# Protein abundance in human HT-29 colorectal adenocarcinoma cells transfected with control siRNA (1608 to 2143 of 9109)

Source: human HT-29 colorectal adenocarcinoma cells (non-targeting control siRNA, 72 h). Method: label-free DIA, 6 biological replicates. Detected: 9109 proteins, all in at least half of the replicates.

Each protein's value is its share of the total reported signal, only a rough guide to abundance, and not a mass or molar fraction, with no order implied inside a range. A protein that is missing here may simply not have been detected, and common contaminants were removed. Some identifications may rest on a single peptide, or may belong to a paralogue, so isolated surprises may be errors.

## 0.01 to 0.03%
Aladin (AAAS); Iron-sulfur clusters transporter ABCB7, mitochondrial (ABCB7); Costars family protein ABRACL (ABRACL); Golgi resident protein GCP60 (ACBD3); Long-chain-fatty-acid--CoA ligase 4 (ACSL4); Aminoacylase-1 (ACY1); Acylphosphatase-1 (ACYP1); Alpha-adducin (ADD1); Gamma-adducin (ADD3); Guanidino acid hydrolase, mitochondrial (AGMAT); Protein ELYS (AHCTF1); Aldehyde dehydrogenase family 3 member A2 (ALDH3A2); AP-1 complex subunit mu-2 (AP1M2); AP-2 complex subunit alpha-2 (AP2A2); AP-2 complex subunit sigma (AP2S1); AP-3 complex subunit delta-1 (AP3D1).
ADP-ribosylation factor 5 (ARF5); ADP-ribosylation factor GTPase-activating protein 2 (ARFGAP2); Rho GTPase-activating protein 35 (ARHGAP35); Rho GDP-dissociation inhibitor 2 (ARHGDIB); Rho guanine nucleotide exchange factor 2 (ARHGEF2); cAMP-regulated phosphoprotein 19 (ARPP19); Activating signal cointegrator 1 complex subunit 2 (ASCC2); Ubiquitin-like-conjugating enzyme ATG3 (ATG3); Endoplasmic reticulum transmembrane helix translocase (ATP13A1); ATP synthase F(1) complex subunit epsilon, mitochondrial (ATP5F1E/ATP5F1EP2); ATP synthase F(0) complex subunit j, mitochondrial (ATP5MJ); V-type proton ATPase subunit S1 (ATP6AP1); V-type proton ATPase subunit E 1 (ATP6V1E1); Ataxin-2-like protein (ATXN2L); Late secretory pathway protein AVL9 homolog (AVL9); Apoptosis regulator BAX (BAX).
Tyrosine-protein kinase BAZ1B (BAZ1B); Branched-chain-amino-acid aminotransferase, mitochondrial (BCAT2); BH3-interacting domain death agonist (BID); Ribosome biogenesis protein BOP1 (BOP1); Bone marrow stromal antigen 2 (BST2); Protein BUD31 homolog (BUD31); Calcyphosin (CAPS); Chromobox protein homolog 5 (CBX5); Membrane cofactor protein (CD46); Leukocyte surface antigen CD47 (CD47); CD82 antigen (CD82); Cyclin-dependent kinase 11B (CDK11B); Cyclin-dependent kinase 5 (CDK5); CCAAT/enhancer-binding protein zeta (CEBPZ); Charged multivesicular body protein 1a (CHMP1A); Charged multivesicular body protein 2a (CHMP2A).
Cysteine and histidine-rich domain-containing protein 1 (CHORDC1); Chromatin accessibility complex protein 1 (CHRAC1); Anamorsin (CIAPIN1); Cytoskeleton-associated protein 5 (CKAP5); COP9 signalosome complex subunit 3 (COPS3); COP9 signalosome complex subunit 4 (COPS4); COP9 signalosome complex subunit 7b (COPS7B); Oxygen-dependent coproporphyrinogen-III oxidase, mitochondrial (CPOX); Cleavage and polyadenylation specificity factor subunit 1 (CPSF1); Carnitine O-acetyltransferase (CRAT); Cystatin-C (CST3); Lysosomal protective protein (CTSA); Cullin-1 (CUL1); Cullin-3 (CUL3); CXXC motif containing zinc binding protein (CZIB); Small ribosomal subunit protein mS29 (DAP3).
Aspartate--tRNA ligase, mitochondrial (DARS2); Probable ATP-dependent RNA helicase DDX47 (DDX47); Dihydrofolate reductase (DHFR); Dihydroorotate dehydrogenase (quinone), mitochondrial (DHODH); Dehydrogenase/reductase SDR family member 11 (DHRS11); Probable ATP-dependent RNA helicase DHX37 (DHX37); Diablo IAP-binding mitochondrial protein (DIABLO); Exosome complex exonuclease RRP44 (DIS3); Dihydrolipoyl dehydrogenase, mitochondrial (DLD); DmX-like protein 1 (DMXL1); DnaJ homolog subfamily A member 3, mitochondrial (DNAJA3); DnaJ homolog subfamily C member 10 (DNAJC10); DnaJ homolog subfamily C member 11 (DNAJC11); DnaJ homolog subfamily C member 13 (DNAJC13); DnaJ homolog subfamily C member 2 (DNAJC2); DNA (cytosine-5)-methyltransferase 1 (DNMT1).
Desmoglein-2 (DSG2); Desmoplakin (DSP); E3 ubiquitin-protein ligase DTX3L (DTX3L); Dynein light chain 2, cytoplasmic (DYNLL2); Probable rRNA-processing protein EBP2 (EBNA1BP2); Proteasome adapter and scaffold protein ECM29 (ECPAS); Enhancer of mRNA-decapping protein 4 (EDC4); EH domain-containing protein 2 (EHD2); Eukaryotic translation initiation factor 1b (EIF1B); Translation initiation factor eIF2B subunit gamma (EIF2B3); Transcription and mRNA export factor ENY2 (ENY2); Extended synaptotagmin-2 (ESYT2); Exosome complex component RRP42 (EXOSC7); Exosome complex component RRP45 (EXOSC9); FAS-associated factor 2 (FAF2); Fumarylacetoacetase (FAH).
Protein FAM136A (FAM136A); Protein FAM91A1 (FAM91A1); Squalene synthase (FDFT1); Peptidyl-prolyl cis-trans isomerase FKBP10 (FKBP10); Flotillin-1 (FLOT1); RNA-binding protein FXR2 (FXR2); Large ribosomal subunit protein mL64 (GADD45GIP1); Polypeptide N-acetylgalactosaminyltransferase 3 (GALNT3); GTPase-activating protein and VPS9 domain-containing protein 1 (GAPVD1); Glutamine amidotransferase-like class 1 domain-containing protein 3, mitochondrial (GATD3); GRIP and coiled-coil domain-containing protein 1 (GCC1); GTP cyclohydrolase 1 feedback regulatory protein (GCHFR); Glutamate--cysteine ligase regulatory subunit (GCLM); Glycine cleavage system H protein, mitochondrial (GCSH); ATPase GET3 (GET3); Beta-galactosidase (GLB1).
Cytokine-like nuclear factor N-PAC (GLYR1); Bifunctional UDP-N-acetylglucosamine 2-epimerase/N-acetylmannosamine kinase (GNE); Guanine nucleotide-binding protein-like 1 (GNL1); N-acetylglucosamine-6-sulfatase (GNS); Golgin subfamily A member 4 (GOLGA4); Protein GOLM2 (GOLM2); Golgi reassembly-stacking protein 2 (GORASP2); Retinoic acid-induced protein 3 (GPRC5A); COP9 signalosome complex subunit 1 (GPS1); Glutathione peroxidase 2 (GPX2); Beta-adrenergic receptor kinase 1 (GRK2); Gasdermin-D (GSDMD); General transcription factor II-I repeat domain-containing protein 2A (GTF2IRD2); Putative GTP-binding protein 6 (GTPBP6); Histone deacetylase 2 (HDAC2); Beta-hexosaminidase subunit alpha (HEXA).
3-hydroxyisobutyrate dehydrogenase, mitochondrial (HIBADH); Adenosine 5'-monophosphoramidase HINT2 (HINT2); Non-histone chromosomal protein HMG-17 (HMGN2); Heterogeneous nuclear ribonucleoprotein L-like (HNRNPLL); Isocitrate dehydrogenase [NAD] subunit gamma, mitochondrial (IDH3G); Isopentenyl-diphosphate Delta-isomerase 1 (IDI1); Immunoglobulin-binding protein 1 (IGBP1); Protein Red (IK); Scaffold protein ILK (ILK); U3 small nucleolar ribonucleoprotein protein IMP3 (IMP3); Interferon regulatory factor 3 (IRF3); Immunity-related GTPase family Q protein (IRGQ); Isochorismatase domain-containing protein 1 (ISOC1); Integrin alpha-3 (ITGA3); Inosine triphosphate pyrophosphatase (ITPA); Inositol-tetrakisphosphate 1-kinase (ITPK1).
Kinesin-like protein KIF13A (KIF13A); Kinesin-like protein KIF2A (KIF2A); Kinesin light chain 4 (KLC4); Kallikrein-6 (KLK6); Importin subunit alpha-3 (KPNA4); KRR1 small subunit processome component homolog (KRR1); DNA ligase 1 (LIG1); Utp12 domain-containing protein (LOC102724159); Lysophospholipid acyltransferase 5 (LPCAT3); Leucine-rich repeat-containing protein 57 (LRRC57); U6 snRNA-associated Sm-like protein LSm7 (LSM7); Lanosterol synthase (LSS); E3 ubiquitin-protein ligase listerin (LTN1); Protein LZIC (LZIC); ADP-ribose glycohydrolase MACROD1 (MACROD1); Melanoma-associated antigen D2 (MAGED2).
m-AAA protease-interacting protein 1, mitochondrial (MAIP1); Mesencephalic astrocyte-derived neurotrophic factor (MANF); Mitogen-activated protein kinase kinase kinase kinase 4 (MAP4K4); Mitogen-activated protein kinase 10 (MAPK10); Methylcrotonoyl-CoA carboxylase subunit alpha, mitochondrial (MCCC1); LRP chaperone MESD (MESD); Migration and invasion enhancer 1 (MIEN1); Mitotic interactor and substrate of PLK1 (MISP); Corrinoid adenosyltransferase MMAB (MMAB); Large ribosomal subunit protein uL11m (MRPL11); Large ribosomal subunit protein uL13m (MRPL13); Large ribosomal subunit protein uL14m (MRPL14); Large ribosomal subunit protein uL15m (MRPL15); Large ribosomal subunit protein uL23m (MRPL23); Large ribosomal subunit protein mL41 (MRPL41); Small ribosomal subunit protein bS16m (MRPS16).
Small ribosomal subunit protein uS17m (MRPS17); Large ribosomal subunit protein mL66 (MRPS18A); Small ribosomal subunit protein mS22 (MRPS22); Small ribosomal subunit protein bS1m (MRPS28); DNA mismatch repair protein Msh2 (MSH2); RNA-binding protein Musashi homolog 2 (MSI2); ATP synthase F(0) complex subunit a (MT-ATP6); Metastasis-associated protein MTA2 (MTA2); Protein LYRIC (MTDH); Monofunctional C1-tetrahydrofolate synthase, mitochondrial (MTHFD1L); Exosome RNA helicase MTR4 (MTREX); Myelin expression factor 2 (MYEF2); Unconventional myosin-Id (MYO1D); N-alpha-acetyltransferase 10 (NAA10); NEDD8-activating enzyme E1 regulatory subunit (NAE1); Neutral cholesterol ester hydrolase 1 (NCEH1).
Nck-associated protein 1 (NCKAP1); Nck-associated protein 1-like (NCKAP1L); Nicastrin (NCSTN); NADH dehydrogenase [ubiquinone] 1 alpha subcomplex subunit 2 (NDUFA2); Cytochrome c oxidase subunit NDUFA4 (NDUFA4); NADH dehydrogenase [ubiquinone] 1 alpha subcomplex assembly factor 2 (NDUFAF2); NADH dehydrogenase [ubiquinone] 1 beta subcomplex subunit 11, mitochondrial (NDUFB11); NADH dehydrogenase [ubiquinone] 1 beta subcomplex subunit 4 (NDUFB4); NADH dehydrogenase [ubiquinone] 1 beta subcomplex subunit 9 (NDUFB9); NADH dehydrogenase [ubiquinone] iron-sulfur protein 2, mitochondrial (NDUFS2); NADH dehydrogenase [ubiquinone] iron-sulfur protein 3, mitochondrial (NDUFS3); NADH dehydrogenase [ubiquinone] iron-sulfur protein 5 (NDUFS5); NADH dehydrogenase [ubiquinone] flavoprotein 1, mitochondrial (NDUFV1); Neurofibromin (NF1); NIF3-like protein 1 (NIF3L1); Glycylpeptide N-tetradecanoyltransferase 1 (NMT1).
Glycylpeptide N-tetradecanoyltransferase 2 (NMT2); RNA-binding protein NOB1 (NOB1); Nitric oxide synthase-interacting protein (NOSIP); Vesicle-fusing ATPase (NSF); 5-cytosine rRNA methyltransferase NSUN4 (NSUN4); Cytosolic purine 5'-nucleotidase (NT5C2); Cytosolic 5'-nucleotidase 3A (NT5C3A); N-terminal Xaa-Pro-Lys N-methyltransferase 1 (NTMT1); Cancer-related nucleoside-triphosphatase (NTPCR); Nucleobindin-1 (NUCB1); Nuclear pore complex protein Nup107 (NUP107); Nuclear pore complex protein Nup155 (NUP155); Nuclear pore membrane glycoprotein 210 (NUP210); Nucleoporin p54 (NUP54); Nucleoredoxin (NXN); OCIA domain-containing protein 1 (OCIAD1).
Deubiquitinase OTUD6B (OTUD6B); Proteasomal ATPase-associated factor 1 (PAAF1); Serine/threonine-protein kinase PAK 4 (PAK4); Partitioning defective 6 homolog beta (PARD6B); Alpha-parvin (PARVA); PAX3- and PAX7-binding protein 1 (PAXBP1); Prenylcysteine oxidase 1 (PCYOX1); Sister chromatid cohesion protein PDS5 homolog A (PDS5A); Prefoldin subunit 4 (PFDN4); Phosphoacetylglucosamine mutase (PGM3); Glycerol-3-phosphate phosphatase (PGP); PHD finger-like domain-containing protein 5A (PHF5A); Phosphatidylinositol-binding clathrin assembly protein (PICALM); Phosphatidylinositol 5-phosphate 4-kinase type-2 gamma (PIP4K2C); Presequence protease, mitochondrial (PITRM1); Plakophilin-2 (PKP2).
Phospholipase A-2-activating protein (PLAA); 1-phosphatidylinositol 4,5-bisphosphate phosphodiesterase eta-1 (PLCH1); 5'-3' exonuclease PLD3 (PLD3); DNA polymerase alpha catalytic subunit (POLA1); DNA polymerase delta subunit 2 (POLD2); Polymerase delta-interacting protein 2 (POLDIP2); DNA-directed RNA polymerase I subunit RPA34 (POLR1G); DNA-directed RNA polymerase II subunit RPB2 (POLR2B); DNA-directed RNA polymerase III subunit RPC1 (POLR3A); Periphilin-1 (PPHLN1); Peptidyl-prolyl cis-trans isomerase D (PPID); Serine/threonine-protein phosphatase PP1-gamma catalytic subunit (PPP1CC); Serine/threonine-protein phosphatase 2A 56 kDa regulatory subunit delta isoform (PPP2R5D); Protein phosphatase 3 catalytic subunit alpha (PPP3CA); Calcineurin subunit B type 1 (PPP3R1); Serine/threonine-protein phosphatase 6 regulatory subunit 3 (PPP6R3).
cAMP-dependent protein kinase type II-alpha regulatory subunit (PRKAR2A); U4/U6 small nuclear ribonucleoprotein Prp31 (PRPF31); Ribose-phosphate pyrophosphokinase 1 (PRPS1); Protein PRRC2C (PRRC2C); 26S proteasome non-ATPase regulatory subunit 9 (PSMD9); Proteasome inhibitor PI31 subunit (PSMF1); Polypyrimidine tract-binding protein 3 (PTBP3); Prostaglandin E synthase 2 (PTGES2); Prostaglandin reductase 1 (PTGR1); Focal adhesion kinase 1 (PTK2); Pseudouridylate synthase 1 homolog (PUS1); Pseudouridylate synthase 7 homolog (PUS7); Glycogen phosphorylase, liver form (PYGL); Partner of Y14 and mago (PYM1); Queuosine 5'-phosphate N-glycosylase/hydrolase (QNG1); Queuine tRNA-ribosyltransferase catalytic subunit 1 (QTRT1).
Ras-related protein Rab-3D (RAB3D); Ras-related protein Rab-5B (RAB5B); Ras-related protein Ral-A (RALA); RNA-binding protein 47 (RBM47); RNA-binding protein 4B (RBM4B); Retinol dehydrogenase 11 (RDH11); Protein RER1 (RER1); Replication factor C subunit 5 (RFC5); Rho-related GTP-binding protein RhoG (RHOG); mRNA cap guanine-N(7) methyltransferase (RNMT); RNA polymerase II-associated protein 3 (RPAP3); Ribosome production factor 2 homolog (RPF2); Large ribosomal subunit protein eL43 (RPL37A); Ribosome-binding protein 1 (RRBP1); U3 small nucleolar RNA-interacting protein 2 (RRP9); Ribosome biogenesis regulatory protein homolog (RRS1).
RNA 3'-terminal phosphate cyclase (RTCA); Small COPII coat GTPase SAR1B (SAR1B); U4/U6.U5 tri-snRNP-associated protein 1 (SART1); Spliceosome associated factor 3, U4/U6 recycling protein (SART3); Secretory carrier-associated membrane protein 3 (SCAMP3); SEC23-interacting protein (SEC23IP); Protein transport protein Sec24D (SEC24D); Protein transport protein Sec61 subunit alpha isoform 2 (SEC61A2); Septin-1 (SEPTIN1); Septin-8 (SEPTIN8); Signal-induced proliferation-associated 1-like protein 3 (SIPA1L3); ADP/ATP translocase 1 (SLC25A4); Zinc transporter 7 (SLC30A7); Choline transporter-like protein 1 (SLC44A1); SAFB-like transcription modulator (SLTM); SWI/SNF-related matrix-associated actin-dependent regulator of chromatin subfamily A member 4 (SMARCA4).
SWI/SNF complex subunit SMARCC1 (SMARCC1); Structural maintenance of chromosomes protein 2 (SMC2); Synaptosomal-associated protein 23 (SNAP23); Nuclear body protein SP140-like protein (SP140L); Signal peptidase complex subunit 3 (SPCS3); Sepiapterin reductase (SPR); SPRY domain-containing protein 4 (SPRYD4); Squalene monooxygenase (SQLE); Proto-oncogene tyrosine-protein kinase Src (SRC); Signal recognition particle subunit SRP68 (SRP68); Signal recognition particle subunit SRP72 (SRP72); Serine/arginine repetitive matrix protein 1 (SRRM1); Suppressor of tumorigenicity 14 protein (ST14); CMP-N-acetylneuraminate-beta-galactosamide-alpha-2,3-sialyltransferase 1 (ST3GAL1); Serine/threonine-protein kinase 26 (STK26); Serine/threonine-protein kinase 38-like (STK38L).
Dolichyl-diphosphooligosaccharide--protein glycosyltransferase subunit STT3B (STT3B); E3 ubiquitin-protein ligase CHIP (STUB1); Syntaxin-7 (STX7); Small ubiquitin-related modifier 2 (SUMO2); Transcription elongation factor SPT5 (SUPT5H); Nesprin-2 (SYNE2); Transport and Golgi organization protein 2 homolog (TANGO2); Transcription elongation regulator 1 (TCERG1); Treacle protein (TCOF1); Very-long-chain enoyl-CoA reductase (TECR); Telomere length regulation protein TEL2 homolog (TELO2); Terminal nucleotidyltransferase 4A (TENT4A); Trans-Golgi network integral membrane protein 2 (TGOLN2); THO complex subunit 1 (THOC1); THO complex subunit 3 (THOC3); Nucleolysin TIAR (TIAL1).
Mitochondrial import inner membrane translocase subunit TIM50 (TIMM50); Thymidine kinase, cytosolic (TK1); Triokinase/FMN cyclase (TKFC); Translation machinery-associated protein 7B (TMA7B/TMA7); Transmembrane emp24 domain-containing protein 4 (TMED4); Transmembrane protein 214 (TMEM214); Dolichyl-diphosphooligosaccharide--protein glycosyltransferase subunit TMEM258 (TMEM258); Transmembrane protein 43 (TMEM43); Transmembrane protein 87A (TMEM87A); Thioredoxin-related transmembrane protein 2 (TMX2); Transportin-3 (TNPO3); Mitochondrial import receptor subunit TOM20 homolog (TOMM20); Mitochondrial import receptor subunit TOM22 homolog (TOMM22); Mitochondrial import receptor subunit TOM34 (TOMM34); Cellular tumor antigen p53 (TP53); TP53-binding protein 1 (TP53BP1).
Tripeptidyl-peptidase 1 (TPP1); Thyroid receptor-interacting protein 11 (TRIP11); Tumor susceptibility gene 101 protein (TSG101); Tetratricopeptide repeat protein 1 (TTC1); Tubulin--tyrosine ligase-like protein 12 (TTLL12); Tubulin gamma-1 chain (TUBG1); Terminal uridylyltransferase 7 (TUT7); Twinfilin-2 (TWF2); Thioredoxin reductase 2, mitochondrial (TXNRD2); UBX domain-containing protein 1 (UBXN1); Ubiquitin carboxyl-terminal hydrolase isozyme L5 (UCHL5); E3 UFM1-protein ligase 1 (UFL1); Ubiquitin-fold modifier 1 (UFM1); E3 ubiquitin-protein ligase UHRF1 (UHRF1); Cytochrome b-c1 complex subunit 9 (UQCR10); Cytochrome b-c1 complex subunit 6, mitochondrial (UQCRH).
Uroporphyrinogen decarboxylase (UROD); Ubiquitin carboxyl-terminal hydrolase 39 (USP39); Ubiquitin carboxyl-terminal hydrolase 7 (USP7); Vesicle-associated membrane protein 7 (VAMP7); Vesicle-associated membrane protein 8 (VAMP8); Guanine nucleotide exchange factor VAV2 (VAV2); Vacuolar protein-sorting-associated protein 25 (VPS25); Actin-binding protein WASF2 (WASF2); WW domain-binding protein 11 (WBP11); Methylosome protein WDR77 (WDR77); Exportin-7 (XPO7); Zinc finger CCCH-type antiviral protein 1 (ZC3HAV1); Protein ZNRD2 (ZNRD2).

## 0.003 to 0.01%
Alanyl-tRNA editing protein Aarsd1 (AARSD1); ATP-binding cassette sub-family F member 3 (ABCF3); Acyl-coenzyme A thioesterase 13 (ACOT13); Long-chain-fatty-acid--CoA ligase 1 (ACSL1); Actin-related protein 6 (ACTR6); Afadin (AFDN); Protein argonaute-1 (AGO1); AP-1 complex subunit gamma-like 2 (AP1G2); Brefeldin A-inhibited guanine nucleotide-exchange protein 1 (ARFGEF1); ADP-ribosylation factor-like protein 8B (ARL8B); ATPase family AAA domain-containing protein 3B (ATAD3B); Cyclic AMP-dependent transcription factor ATF-1 (ATF1); Plasma membrane calcium-transporting ATPase 1 (ATP2B1).
BAR/IMD domain-containing adapter protein 2 (BAIAP2); Breast carcinoma-amplified sequence 1 (BCAS1); Uncharacterized protein C11orf98 (C11orf98); Calcium-binding protein 39-like (CAB39L); Caspase-3 (CASP3); Caspase-7 (CASP7); Parafibromin (CDC73); Cingulin (CGN); Chromodomain-helicase-DNA-binding protein 7 (CHD7); Probable cytosolic iron-sulfur protein assembly protein CIAO1 (CIAO1); Cytosolic iron-sulfur assembly component 2B (CIAO2B); CDGSH iron-sulfur domain-containing protein 2 (CISD2); ATP-dependent clpX-like chaperone, mitochondrial (CLPX).
N-acylneuraminate cytidylyltransferase (CMAS); Carboxypeptidase D (CPD); Adapter molecule crk (CRK); Casein kinase II subunit beta (CSNK2B); Cleavage stimulation factor subunit 1 (CSTF1); Cleavage stimulation factor subunit 2 tau variant (CSTF2T); CTP synthase 2 (CTPS2); Cytochrome P450 11B2, mitochondrial (CYP11B2); Death-associated protein 1 (DAP); Dynactin subunit 1 (DCTN1); L-xylulose reductase (DCXR); Deoxyribose-phosphate aldolase (DERA); ATP-dependent DNA/RNA helicase DHX36 (DHX36).
Dipeptidyl peptidase 4 (DPP4); Ethylmalonyl-CoA decarboxylase (ECHDC1); Elongator complex protein 3 (ELP3); Ribosomal RNA small subunit methyltransferase NEP1 (EMG1); Alpha-endosulfine (ENSA); Ephrin type-A receptor 2 (EPHA2); Epidermal growth factor receptor kinase substrate 8 (EPS8); Erlin-2 (ERLIN2); Exocyst complex component 4 (EXOC4); Protein FAM161B (FAM161B); Peptidyl-prolyl cis-trans isomerase FKBP5 (FKBP5); Flotillin-2 (FLOT2); N-acetylgalactosamine kinase (GALK2).
Glia maturation factor beta (GMFB); Glutamate-rich WD repeat-containing protein 1 (GRWD1); General transcription factor IIF subunit 2 (GTF2F2); Hepatoma-derived growth factor-related protein 2 (HDGFL2); Hepatocyte growth factor-regulated tyrosine kinase substrate (HGS); Hydroxymethylglutaryl-CoA lyase, mitochondrial (HMGCL); 17S U2 SnRNP complex component HTATSF1 (HTATSF1); Immortalization up-regulated protein (IMUP); Integrator complex subunit 3 (INTS3); Inositol 1,4,5-trisphosphate-gated calcium channel ITPR3 (ITPR3); Kynurenine--oxoglutarate transaminase 3 (KYAT3); Lon protease homolog, mitochondrial (LONP1); Alpha-2-macroglobulin receptor-associated protein (LRPAP1).
Midasin (MDN1); Mediator of RNA polymerase II transcription subunit 16 (MED16); Protein MEMO1 (MEMO1); Major facilitator superfamily domain-containing protein 10 (MFSD10); DNA mismatch repair protein Mlh1 (MLH1); MOB-like protein phocein (MOB4); Mannose-P-dolichol utilization defect 1 protein (MPDU1); M-phase phosphoprotein 8 (MPHOSPH8); 3-mercaptopyruvate sulfurtransferase (MPST); Large ribosomal subunit protein bL28m (MRPL28); Large ribosomal subunit protein mL37 (MRPL37); Large ribosomal subunit protein mL62 (MRPL58); Small ribosomal subunit protein mS31 (MRPS31).
Mdm2-binding protein (MTBP); Bifunctional methylenetetrahydrofolate dehydrogenase/cyclohydrolase, mitochondrial (MTHFD2); c-Myc-binding protein (MYCBP); NHS-like protein 3 (NHSL3); Nucleolar complex protein 2 homolog (NOC2L); Nucleolar complex protein 4 homolog (NOC4L); Diphosphoinositol polyphosphate phosphohydrolase NUDT4B (NUDT4B); FMR1-interacting protein NUFIP2 (NUFIP2); Nuclear pore complex protein Nup153 (NUP153); Nuclear pore complex protein Nup88 (NUP88); Dynamin-like GTPase OPA1, mitochondrial (OPA1); Pyruvate carboxylase, mitochondrial (PC); Choline-phosphate cytidylyltransferase A (PCYT1A).
Programmed cell death protein 4 (PDCD4); Proline-, glutamic acid- and leucine-rich protein 1 (PELP1); GPI-anchor transamidase component PIGT (PIGT); Phosphatidylinositol 3-kinase regulatory subunit alpha (PIK3R1); Cytosolic phospholipase A2 (PLA2G4A); Phospholipid scramblase 1 (PLSCR1); Mitochondrial-processing peptidase subunit alpha (PMPCA); Phosphomevalonate kinase (PMVK); Bifunctional polynucleotide phosphatase/kinase (PNKP); DNA-directed RNA polymerases I, II, and III subunit RPABC4 (POLR2K); Serum paraoxonase/arylesterase 2 (PON2); RelA-associated inhibitor (PPP1R13L); Serine/threonine-protein phosphatase 2B catalytic subunit beta isoform (PPP3CB).
cAMP-dependent protein kinase type I-alpha regulatory subunit (PRKAR1A); Proline and serine-rich protein 2 (PROSER2); Protein PRRC1 (PRRC1); Pumilio homolog 1 (PUM1); Transcriptional activator protein Pur-alpha (PURA); Rab3 GTPase-activating protein non-catalytic subunit (RAB3GAP2); Geranylgeranyl transferase type-2 subunit alpha (RABGGTA); mRNA export factor RAE1 (RAE1); E3 ubiquitin-protein ligase RBBP6 (RBBP6); RNA-binding protein 10 (RBM10); RNA-binding protein 25 (RBM25); E3 ubiquitin-protein ligase RBX1 (RBX1); Replication factor C subunit 4 (RFC4).
Mitochondrial Rho GTPase 2 (RHOT2); RNA polymerase-associated protein RTF1 homolog (RTF1); Deoxynucleoside triphosphate triphosphohydrolase SAMHD1 (SAMHD1); Scavenger receptor class B member 1 (SCARB1); Protein transport protein Sec16A (SEC16A); Septin-10 (SEPTIN10); Splicing factor 3A subunit 2 (SF3A2); Sideroflexin-3 (SFXN3); SH3KBP1-binding protein 1 (SHKBP1); Serine hydroxymethyltransferase, cytosolic (SHMT1); Single Ig IL-1-related receptor (SIGIRR); Solute carrier family 12 member 5 (SLC12A5); High affinity cationic amino acid transporter 1 (SLC7A1).
Survival motor neuron protein (SMN1); Protein SON (SON); Vinexin (SORBS3); Signal peptidase complex subunit 1 (SPCS1); Maspardin (SPG21); Serine palmitoyltransferase 2 (SPTLC2); Sulfide:quinone oxidoreductase, mitochondrial (SQOR); Syntaxin-binding protein 2 (STXBP2); Syntaxin-binding protein 3 (STXBP3); Extracellular sulfatase Sulf-2 (SULF2); TBC1 domain family member 15 (TBC1D15); Protein TMED8 (TMED8); Mechanosensitive cation channel TMEM63A (TMEM63A).
Thymosin beta-4 (TMSB4X); Thiol S-methyltransferase TMT1B (TMT1B); Torsin-1A-interacting protein 1 (TOR1AIP1); Gamma-tubulin complex component 4 (TUBGCP4); Ubiquitin conjugation factor E4 A (UBE4A); Ubiquilin-1 (UBQLN1); Ubiquitin carboxyl-terminal hydrolase 8 (USP8); Ubiquitin carboxyl-terminal hydrolase 9X (USP9X); Actin nucleation-promoting factor WASL (WASL); WD repeat-containing protein 18 (WDR18); YTH domain-containing family protein 3 (YTHDF3); DBIRD complex subunit ZNF326 (ZNF326).